# Muscleblind-like protein 2 isoform D (mbnl2), Danio rerio

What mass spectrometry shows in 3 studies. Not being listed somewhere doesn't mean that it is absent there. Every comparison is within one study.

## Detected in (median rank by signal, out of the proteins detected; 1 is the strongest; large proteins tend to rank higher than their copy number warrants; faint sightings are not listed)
• PAC2 cells | rank 2600 of 6400 (1 study)
• atrium | rank 2900 of 5300 (1 study)
• larval trunk | rank 3000 of 5700 (1 study)
• ventricle | rank 2900 of 5000 (1 study)